# CASC4, Cancer susceptibility 4 in Sus scrofa

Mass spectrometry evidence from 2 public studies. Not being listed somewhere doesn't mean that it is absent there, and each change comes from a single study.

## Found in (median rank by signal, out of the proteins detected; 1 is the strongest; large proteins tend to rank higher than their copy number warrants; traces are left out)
- distal colon  rank 780 of 3200 (1 study)
- ileum  rank 810 of 3300 (1 study)
- cecum  rank 870 of 3500 (1 study)
- pituitary gland  rank 1400 of 6400 (1 study)
- proximal colon  rank 1300 of 3500 (1 study)
- duodenum  rank 1700 of 3500 (1 study)